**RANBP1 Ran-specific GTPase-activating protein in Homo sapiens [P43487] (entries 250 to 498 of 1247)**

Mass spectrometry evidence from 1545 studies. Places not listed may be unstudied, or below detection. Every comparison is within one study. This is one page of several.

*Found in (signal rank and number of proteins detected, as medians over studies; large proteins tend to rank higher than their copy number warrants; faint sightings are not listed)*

- SK-BR-3 cells [no. 440 of 5600 (3 studies, 140 to 1100)]
- SK-N-SH cells [no. 340 of 3300 (1 study)]
- U2OS cells [no. 420 of 5000 (19 studies, middle half 260 to 1200)]
- HAP1 cells [no. 500 of 7100 (11 studies, middle half 220 to 790)]
- BJ-5ta cells [no. 480 of 6400 (1 study)]
- Hs 766T cells [no. 310 of 2700 (1 study)]
- NIH:OVCAR-3 cells [no. 420 of 4900 (1 study)]
- memory T cells [no. 450 of 5500 (1 study)]
- germinal vesicle oocytes [no. 470 of 6000 (1 study)]
- SK-N-BE(2) cells (Homo sapiens with Human alphaherpesvirus 3) [no. 460 of 5600 (1 study)]
- iPSC-derived cardiac cells [no. 500 of 6800 (1 study)]
- RPMI-8226 cells [no. 430 of 4900 (3 studies, 380 to 690)]
- medulloblastoma [no. 540 of 7700 (2 studies, 370 to 710)]
- 2102Ep cells [no. 350 of 3200 (1 study)]
- PNT1A cells [no. 450 of 5300 (1 study)]
- brainstem organoids [no. 340 of 3000 (1 study)]
- ECRF24 cells [no. 360 of 3300 (1 study)]
- KMS-34 cells [no. 420 of 4700 (1 study)]
- patient-derived glioblastoma cells [no. 400 of 4100 (1 study)]
- SUM159PT cells [no. 460 of 5600 (6 studies, 230 to 800)]
- prostate cancer cells [no. 530 of 7100 (3 studies, 230 to 1800)]
- blood outgrowth endothelial cells [no. 570 of 8300 (1 study)]
- Ewing sarcoma xenograft tumors (Homo sapiens with Mus musculus) [no. 470 of 5600 (1 study)]
- dermal lymphatic endothelial cells [no. 430 of 4600 (1 study)]
- red blood cells [no. 160 of 620 (6 studies, 120 to 270)]
- iPSC-derived neural stem cells (Homo sapiens with Zika virus) [no. 250 of 1500 (1 study)]
- NCI-H23 cells [no. 470 of 5400 (2 studies, 210 to 740)]
- RD cells [no. 560 of 7700 (2 studies, 530 to 600)]
- MNT-1 cells [no. 490 of 5800 (2 studies, 280 to 690)]
- Caco-2 cells (Homo sapiens with Severe acute respiratory syndrome coronavirus 2) [no. 460 of 5100 (4 studies, 290 to 810)]
- iPSC-derived neuronal cells [no. 560 of 7600 (1 study)]
- OE19 cells [no. 370 of 3200 (1 study)]
- HCC1937 cells [no. 410 of 4100 (1 study)]
- RPTEC/TERT1 cells [no. 370 of 3300 (2 studies, 340 to 410)]
- iPSC-derived midbrain progenitor cells [no. 530 of 6700 (1 study)]
- choroid plexus organoids [no. 520 of 6300 (1 study)]
- Mono-Mac-6 cells [no. 500 of 6000 (1 study)]
- NCI-H1975 cells [no. 490 of 5500 (2 studies, 200 to 770)]
- 2-cell embryo [no. 520 of 6100 (1 study)]
- neuroblastoma cells [no. 260 of 1600 (3 studies, 120 to 300)]
- gastric cancer cell lines [no. 580 of 7500 (1 study)]
- PANC-1 and stellate cell co-culture [no. 320 of 2200 (1 study)]
- H441 cells [no. 590 of 7600 (3 studies, 360 to 700)]
- trophectoderm stem cells [no. 370 of 3000 (1 study)]
- aortic endothelial cells [no. 540 of 6100 (2 studies, 380 to 690)]
- skin organoid epidermis [no. 570 of 7100 (1 study)]
- activated CD4+ T cells [no. 400 of 3400 (1 study)]
- HSC-6 cells [no. 390 of 3200 (1 study)]
- GAMG cells [no. 570 of 7000 (2 studies, 480 to 660)]
- iPSC-derived dopaminergic neurons [no. 640 of 8800 (1 study)]
- IMR-90 cells [no. 600 of 7500 (1 study)]
- iPSC-derived podocytes [no. 400 of 3400 (1 study)]
- mature monocyte-derived dendritic cells [no. 430 of 3800 (1 study)]
- A549 cells (Homo sapiens with Severe acute respiratory syndrome coronavirus 2) [no. 440 of 4100 (4 studies, 280 to 800)]
- CFPAC-1 cells [no. 330 of 2300 (1 study)]
- A-498 cells [no. 510 of 5300 (2 studies, 240 to 780)]
- THP-1 cells (Homo sapiens with Semliki Forest virus) [no. 490 of 4900 (1 study)]
- MFM223 and MDA-MB-231 cells [no. 590 of 6900 (1 study)]
- SK-MEL-28 cells [no. 590 of 7000 (2 studies, 440 to 740)]
- MCF10A cells [no. 410 of 3400 (11 studies, middle half 290 to 510)]
- HPAF-II cells [no. 370 of 2700 (3 studies, 340 to 470)]
- HaCaT cells [no. 340 of 2300 (10 studies, middle half 240 to 420)]
- NCI-H292 cells [no. 550 of 6000 (1 study)]
- iPSC-derived neural stem cells [no. 280 of 1500 (1 study)]
- MDA-MB-231 cells [no. 460 of 4200 (39 studies, middle half 290 to 670)]
- LX-2 cells [no. 610 of 7300 (2 studies, 280 to 940)]
- 1BR3-hTERT cells [no. 620 of 7400 (1 study)]
- Huh7 cells (Homo sapiens with SARS coronavirus) [no. 580 of 6500 (1 study)]
- embryoid bodies [no. 610 of 7200 (1 study)]
- intestine [no. 340 of 2200 (1 study)]
- lentoid bodies [no. 680 of 8700 (1 study)]
- cultured cancer cells [no. 660 of 8300 (1 study)]
- Caco-2 cells [no. 490 of 4500 (7 studies, 260 to 1300)]
- embryonic stem cells [no. 610 of 7100 (6 studies, 150 to 1100)]
- iPSC-derived retinal pigment epithelium [no. 630 of 7600 (1 study)]
- THP-1 cells [no. 490 of 4400 (19 studies, middle half 280 to 740)]
- LGG275 astrocytoma cells [no. 540 of 5300 (1 study)]
- CD34+ bone marrow cells [no. 470 of 4100 (1 study)]
- Expi293F cells [no. 430 of 3400 (1 study)]
- MOLT-4 cells [no. 550 of 5600 (2 studies, 410 to 700)]
- OV231 cells [no. 630 of 7200 (1 study)]
- A549 cells [no. 580 of 6100 (31 studies, middle half 380 to 780)]
- cortical neurons [no. 350 of 2200 (1 study)]
- Hs68 cells [no. 250 of 1200 (1 study)]
- adipose-derived stem cells [no. 420 of 3100 (1 study)]
- HUVEC [no. 590 of 6300 (6 studies, 200 to 1100)]
- endometrium [no. 470 of 4000 (1 study)]
- OVSAHO cells [no. 530 of 5000 (1 study)]
- astrocytes [no. 480 of 4000 (3 studies, 410 to 2200)]
- substantia nigra [no. 520 of 4800 (3 studies, 470 to 1300)]
- THP-1 macrophages [no. 430 of 3200 (11 studies, middle half 330 to 750)]
- colon cancer cells [no. 590 of 6100 (1 study)]
- LNCaP cells [no. 530 of 5000 (8 studies, middle half 380 to 780)]
- CHME3 cells [no. 460 of 3800 (1 study)]
- acute myeloid leukemia cells [no. 500 of 4300 (1 study)]
- HLE-B3 cells [no. 520 of 4600 (1 study)]
- vertebra [no. 580 of 5700 (1 study)]
- BxPC-3 cells [no. 440 of 3300 (3 studies, 240 to 440)]
- MCF7 and T47D cells [no. 660 of 7400 (1 study)]
- neural retina [no. 220 of 810 (1 study)]
- Capan-2 cells [no. 470 of 3700 (2 studies, 330 to 610)]
- HEK293T cells (Homo sapiens with Human immunodeficiency virus 1) [no. 220 of 800 (1 study)]
- PL45 cells [no. 390 of 2500 (1 study)]
- SK-OV-3 cells [no. 460 of 3400 (6 studies, 120 to 1000)]
- H226 cells [no. 440 of 3100 (1 study)]
- LNCaP AI cells [no. 640 of 6700 (1 study)]
- MM6 cells [no. 610 of 5900 (1 study)]
- mesenchymal stem cells [no. 620 of 6300 (3 studies, 530 to 1100)]
- SW480 and SW620 cells [no. 480 of 3700 (1 study)]
- THP-1 cells (Homo sapiens with Mycobacterium marinum) [no. 440 of 3100 (1 study)]
- HFE cells [no. 320 of 1700 (1 study)]
- SET-2 cells [no. 610 of 5900 (1 study)]
- U251 cells [no. 590 of 5400 (3 studies, 280 to 600)]
- glioma stem cells [no. 680 of 7000 (3 studies, 280 to 1200)]
- medulloblastoma tumor [no. 740 of 8300 (1 study)]
- jejunal enteroids [no. 670 of 6700 (1 study)]
- tumor interstitial fluid [no. 300 of 1400 (2 studies, 270 to 340)]
- colon organoids [no. 470 of 3300 (3 studies, 250 to 1300)]
- hepatic progenitor cells [no. 480 of 3400 (1 study)]
- LS1034 cells [no. 730 of 7900 (1 study)]
- induced regulatory T cells [no. 480 of 3500 (1 study)]
- H4 neuroglioma cells [no. 480 of 3500 (1 study)]
- HEK293T cells (Homo sapiens with Human immunodeficiency virus 2) [no. 240 of 820 (1 study)]
- MUTZ-3 cells [no. 530 of 4200 (1 study)]
- 3D intestinal model [no. 270 of 1100 (1 study)]
- menstrual blood-derived mesenchymal stem cells [no. 300 of 1300 (1 study)]
- OKF6/TERT1 cells [no. 530 of 4100 (1 study)]
- regulatory T cells [no. 460 of 3100 (1 study)]
- monocyte-derived mature dendritic cells [no. 520 of 3900 (1 study)]
- PC-3 cells [no. 630 of 5800 (10 studies, middle half 480 to 1000)]
- right ventricle myocardium [no. 430 of 2600 (1 study)]
- differentiated neural progenitor cells [no. 640 of 5900 (1 study)]
- monocytes [no. 450 of 2900 (4 studies, 350 to 1400)]
- hTERT RPE-1 cells [no. 710 of 7100 (3 studies, 470 to 1000)]
- CD4+ T cells [no. 600 of 5200 (4 studies, 440 to 1700)]
- QH cells [no. 500 of 3500 (1 study)]
- peripheral blood mononuclear cells [no. 650 of 5900 (5 studies, 400 to 700)]
- AGS cells [no. 610 of 5300 (3 studies, 590 to 740)]
- fibroblasts [no. 640 of 5700 (6 studies, 470 to 1400)]
- LNCaP-abl cells [no. 360 of 1900 (1 study)]
- keratinocytes [no. 540 of 4100 (6 studies, 330 to 880)]
- chorionic villus [no. 220 of 680 (1 study)]
- NCI-H1568 cells [no. 720 of 7200 (1 study)]
- DKFZ-BT40 cells [no. 640 of 5600 (1 study)]
- pancreatic cancer cells [no. 680 of 6300 (3 studies, 440 to 1700)]
- KURAMOCHI cells [no. 610 of 5100 (1 study)]
- SNU-C5 cells (Homo sapiens with Escherichia coli) [no. 820 of 9100 (1 study)]
- KGN cells [no. 550 of 4100 (3 studies, 540 to 810)]
- KBM-7 cells [no. 750 of 7500 (1 study)]
- colorectal cancer organoids [no. 590 of 4600 (4 studies, 400 to 760)]
- MKN cells [no. 410 of 2200 (1 study)]
- CuFi-5 cells [no. 530 of 3700 (1 study)]
- RKO cells [no. 630 of 5200 (9 studies, middle half 320 to 820)]
- CD8+ T cell clones [no. 470 of 2800 (1 study)]
- olfactory neuroepithelial cells [no. 470 of 2900 (1 study)]
- MelJuSo cells [no. 620 of 5000 (2 studies, 240 to 1000)]
- DKFZ-BT66 cells [no. 660 of 5700 (1 study)]
- alveolar type 2 epithelial cells [no. 450 of 2600 (1 study)]
- umbilical vein endothelial cells [no. 560 of 4100 (6 studies, 300 to 770)]
- OE33 cells [no. 600 of 4600 (2 studies, 340 to 850)]
- testicular peritubular cells [no. 450 of 2600 (2 studies, 440 to 460)]
- low-density neutrophils [no. 500 of 3200 (1 study)]
- NCI-H660 cells [no. 860 of 9500 (1 study)]
- AML cells [no. 680 of 5800 (4 studies, 260 to 1300)]
- skin fibroblasts [no. 570 of 4100 (9 studies, middle half 420 to 890)]
- MDA-MB-415 cells [no. 570 of 4000 (1 study)]
- H1944 cells [no. 460 of 2700 (1 study)]
- B cells [no. 480 of 2900 (3 studies, 320 to 3700)]
- Calu-3 cells (Homo sapiens with Severe acute respiratory syndrome coronavirus 2) [no. 770 of 7400 (4 studies, 370 to 2100)]
- kidney tubular epithelial cells [no. 860 of 9200 (1 study)]
- pericytes (Homo sapiens with Severe acute respiratory syndrome coronavirus 2) [no. 720 of 6500 (1 study)]
- chronic lymphocytic leukemia cells [no. 560 of 3800 (3 studies, 480 to 940)]
- trophoblast stem cells [no. 650 of 5200 (2 studies, 320 to 980)]
- limbal epithelial stem cells [no. 580 of 4100 (1 study)]
- SNU-C5 cells [no. 820 of 8000 (1 study)]
- OECM-1 cells [no. 750 of 6700 (1 study)]
- mature monocyte-derived dendritic cells (Homo sapiens with human herpesvirus 1) [no. 560 of 3800 (1 study)]
- tumor pericytes [no. 690 of 5600 (1 study)]
- SNU-475 cells [no. 300 of 1000 (1 study)]
- HFF-1 cells (Homo sapiens with Monkeypox virus) [no. 510 of 3000 (1 study)]
- monocyte-derived mature dendritic cells (Homo sapiens with Human alphaherpesvirus 2) [no. 580 of 3900 (1 study)]
- iPSC-derived neurons [no. 760 of 6800 (6 studies, 200 to 1700)]
- naive T cells [no. 680 of 5400 (1 study)]
- monocyte-derived mature dendritic cells (Homo sapiens with Human alphaherpesvirus 1) [no. 580 of 3900 (1 study)]
- HaCaT cells (Homo sapiens with Human alphaherpesvirus 1) [no. 710 of 5800 (1 study)]
- C-28/I2 cells [no. 580 of 3800 (1 study)]
- bronchial epithelial cells (Homo sapiens with Severe acute respiratory syndrome coronavirus 2) [no. 680 of 5400 (1 study)]
- BT-549 cells [no. 720 of 5900 (4 studies, 83 to 1200)]
- AsPC-1 cells [no. 530 of 3200 (2 studies, 530 to 540)]
- enteroids [no. 750 of 6300 (1 study)]
- A549 cells (Homo sapiens with Influenza A virus) [no. 790 of 7100 (4 studies, 250 to 1800)]
- skull [no. 680 of 5100 (1 study)]
- mature monocyte-derived dendritic cells (Homo sapiens with human herpesvirus 2) [no. 580 of 3800 (1 study)]
- high-grade glioma [no. 560 of 3500 (2 studies, 420 to 690)]
- Burkitt lymphoma tumor [no. 670 of 4900 (1 study)]
- amniotic fluid cells [no. 500 of 2700 (1 study)]
- KM12L4a cells [no. 720 of 5600 (1 study)]
- MO3.13 cells [no. 410 of 1800 (4 studies, 120 to 1400)]
- cytotrophoblast progenitor cells [no. 520 of 2900 (1 study)]
- osteosarcoma cells [no. 820 of 7100 (1 study)]
- HSMM-C3 cells [no. 630 of 4100 (1 study)]
- colon goblet cells [no. 810 of 6800 (1 study)]
- RPE1 cells [no. 540 of 3000 (5 studies, 360 to 1200)]
- prostate cancer organoids [no. 830 of 7100 (1 study)]
- EA.hy926 cells [no. 880 of 7900 (2 studies, 460 to 1300)]
- MDA-MB-231-LM2 cells [no. 740 of 5600 (1 study)]
- triple-negative breast cancer cells [no. 470 of 2300 (1 study)]
- perirhinal cortex [no. 700 of 4900 (1 study)]
- NUGC cells [no. 470 of 2200 (1 study)]
- conventional CD4+ T cells [no. 540 of 3000 (1 study)]
- bronchial epithelial cells [no. 610 of 3700 (3 studies, 310 to 1000)]
- iPSC-derived cardiomyocytes [no. 680 of 4600 (8 studies, middle half 520 to 1100)]
- melanoma tumor [no. 520 of 2700 (1 study)]
- entorhinal cortex [no. 700 of 4800 (1 study)]
- podocytes [no. 520 of 2700 (2 studies, 390 to 650)]
- RC-K8 cells [no. 890 of 7800 (1 study)]
- ovarian tumor [no. 860 of 7300 (3 studies, 460 to 880)]
- NCH82 cells [no. 510 of 2600 (1 study)]
- Hs 578T cells [no. 760 of 5600 (2 studies, 480 to 1000)]
- pancreatic ductal adenocarcinoma cells [no. 380 of 1400 (1 study)]
- glioblastoma stem cells [no. 590 of 3400 (1 study)]
- breast cell lines [no. 490 of 2300 (1 study)]
- GSC456 glioblastoma stem cells [no. 850 of 7000 (1 study)]
- CD34+ hematopoietic stem/progenitor cells [no. 850 of 7000 (1 study)]
- liver metastasis [no. 860 of 7000 (1 study)]
- pericytes (Homo sapiens with Human immunodeficiency virus 1 with Severe acute respiratory syndrome coronavirus 2) [no. 830 of 6500 (1 study)]
- head and neck squamous cell carcinoma tumor [no. 980 of 9200 (1 study)]
- iPSC-derived neural cells [no. 940 of 8300 (1 study)]
- 3D intestinal model (Homo sapiens with Entamoeba histolytica) [no. 360 of 1200 (1 study)]
- coronary artery endothelial cells [no. 650 of 3900 (4 studies, 490 to 900)]
- thymus [no. 570 of 3100 (1 study)]
- bronchial epithelial cells (Homo sapiens with Severe acute respiratory syndrome-related coronavirus) [no. 770 of 5400 (1 study)]
- MEL202 R625G-DEG cells [no. 930 of 7900 (1 study)]
- intestinal organoid monolayers (Homo sapiens with microbial community) [no. 830 of 6300 (1 study)]
- dermal fibroblasts [no. 770 of 5300 (10 studies, middle half 600 to 1000)]
- bone marrow [no. 650 of 3800 (2 studies, 560 to 740)]
- mesangial cells [no. 870 of 6800 (1 study)]
- C3A cells [no. 620 of 3400 (1 study)]
- PSN1 cells [no. 1000 of 8900 (1 study)]
- SW1463 cells [no. 990 of 8600 (1 study)]
- MRC-5 cells [no. 520 of 2400 (2 studies, 200 to 850)]
- Calu-3 cells [no. 920 of 7400 (2 studies, 490 to 1400)]
- lymph node perfusate [no. 410 of 1500 (1 study)]
- skin-derived mast cells [no. 690 of 4100 (1 study)]
- cartilage chondrocytes [no. 600 of 3100 (1 study)]
- placental villi (Homo sapiens with Zika virus) [no. 620 of 3200 (1 study)]
- BT40 cells [no. 740 of 4600 (1 study)]
- SiHa cells (Homo sapiens with Human papillomavirus type 16) [no. 690 of 3900 (1 study)]
- pelvis [no. 820 of 5400 (1 study)]